GLYMA_11G141200 NAD(P)-bd_dom domain-containing protein in Glycine max

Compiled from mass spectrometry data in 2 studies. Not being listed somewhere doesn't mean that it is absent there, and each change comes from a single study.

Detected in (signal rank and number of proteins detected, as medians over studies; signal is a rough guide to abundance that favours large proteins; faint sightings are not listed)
root: rank 1100 of 5500 (1 study)
leaf: rank 3300 of 7200 (1 study)

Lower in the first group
roots including hypocotyl of 4-day-old soybean seedlings, flooding-tolerant mutant line; flooding (2 days) vs non-flooded, in mutant line: 1.5-fold (n=3)